Saccharomyces cerevisiae Glutathione S-transferase 1 (GTT1) [P40582]

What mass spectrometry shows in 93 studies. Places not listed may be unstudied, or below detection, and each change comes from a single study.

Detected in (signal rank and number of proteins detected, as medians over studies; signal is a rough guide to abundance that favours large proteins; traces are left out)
* colonies  rank 390 of 2500 (1 study)
* cultured cells  rank 900 of 3000 (78 studies, middle half 650 to 1200)
* meiotic cells  rank 850 of 2600 (1 study)

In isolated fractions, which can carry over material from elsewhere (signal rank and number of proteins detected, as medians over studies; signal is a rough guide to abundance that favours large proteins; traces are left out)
* cultured cells, vacuoles  rank 110 of 1600 (4 studies, 63 to 130)
* cultured cells, carbonate-washed membranes  rank 440 of 2900 (1 study)
* cultured cells, ER membranes, Elo3 immunoisolation  rank 420 of 2100 (1 study)
* cultured cells, ER membranes, Rtn1 immunoisolation  rank 380 of 1600 (1 study)
* cultured cells, mitochondria  rank 580 of 2800 (5 studies, 190 to 850)
* cultured cells, vacuolar membrane  rank 560 of 2600 (1 study)
* cultured cells, crude membranes  rank 930 of 3500 (1 study)
* cultured cells, 12,000 g pellet  rank 1100 of 3600 (1 study)

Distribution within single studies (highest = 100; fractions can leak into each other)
* fractions of cultured cells: ER membranes, Rtn1 immunoisolation 100, carbonate-washed membranes 51, crude membranes 26, whole 20
* fractions of cultured cells: 100 kDa filter retentate 100, 30 kDa filter retentate 22
* fractions of cultured cells: 3,000 g pellet 100, 1,000 g pellet 98, 6,000 g pellet 88, 12,000 g pellet 80, down to 78,000 g pellet 19

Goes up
* nitrogen limitation (C/N 30) vs carbon limitation [Saccharomyces cerevisiae chemostat cultures at dilution rate 0.2 per hour]: 1.3× (n=2)
* nitrogen limitation (C/N 50) vs carbon limitation [Saccharomyces cerevisiae chemostat cultures at dilution rate 0.2 per hour]: 1.8× (n=2)
* NatB catalytic subunit (naa20) knockout vs wild type, both in synthetic complete medium at 30 °C [BY4741 yeast cells]: 1.7× (n=4)
* heat stress 37 °C for 30 min vs 25 °C, both with bortezomib [Saccharomyces cerevisiae cells in culture, treated with bortezomib]: 1.6× (n=3)
* ups1Δ vs wild type [Saccharomyces cerevisiae cells grown in synthetic complete glucose medium]: 2.4× (n=4)
* 37 °C for 60 min vs 25 °C, wild type [Saccharomyces cerevisiae cells]: 3.2× (n=3)
* spe1 deletion vs wild type, both under 6 h nitrogen starvation [Saccharomyces cerevisiae BY4741 yeast cells]: 1.7× (n=4)
* 2 ug/ml tunicamycin (3 h) vs untreated [whole-cell homogenate of Saccharomyces cerevisiae (strain SSY122) cells grown in SCD medium]: 1.6× (n=3)
* ethanol vs glucose as carbon source, wild type [Saccharomyces cerevisiae cells]: 2.7× (n=4)

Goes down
* psr1 psr2 double deletion vs wild type [Saccharomyces cerevisiae P1 strain colonies grown 4 days on GMA medium]: 1.5× (n=3)
* 42 °C for 30 min vs 25 °C [insoluble pellet fraction of Saccharomyces cerevisiae cultures]: 4.6× (n=3)
* two-compartment scale-down system with glucose gradients vs single well-mixed chemostat [glucose-limited chemostat cultures of Saccharomyces cerevisiae CEN.PK113-7D]: 2.3× (n=18)
* Hsf1 depletion with Msn2/Msn4 deletion vs wild type, at 37 °C for 60 min [Saccharomyces cerevisiae cells]: 1.6× (n=3)
* 2 h recovery vs YPE growth, wild type [Saccharomyces cerevisiae cells]: 1.9× (n=3)
* oleate vs glucose as carbon source [whole cells of Saccharomyces cerevisiae strain BY4741]: 2× (n=4)
* 37 °C vs 23 °C in wild type [mitochondria isolated from Saccharomyces cerevisiae YPH499 cells]: 1.6× (n=4)

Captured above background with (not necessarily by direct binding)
* Cdc48-FLAG pull-down vs untagged control, at 48 h of growth [anti-FLAG pull-downs from Saccharomyces cerevisiae cells]: 2.3× (n=4)
* GFP-Atg11 pull-down vs GFP alone [anti-GFP pull-downs from phosphate-starved Saccharomyces cerevisiae cells]: 8.9× (n=4)

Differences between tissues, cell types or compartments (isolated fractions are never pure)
* Elo3-isolated ER membranes vs whole cell lysate [Saccharomyces cerevisiae cells expressing Elo3 bait grown in SCD complete medium]: 1.6× higher (n=3)
* Rtn1-isolated ER membranes vs whole cell lysate [Saccharomyces cerevisiae cells expressing Rtn1 bait grown in SCD complete medium]: 1.3× higher (n=3)

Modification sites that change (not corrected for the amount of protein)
* S56 phosphorylation (P40582): 8 days of starvation vs exponential growth, both untreated [Saccharomyces cerevisiae cells grown in SD medium]: quantified only in day 8 untreated (n=3)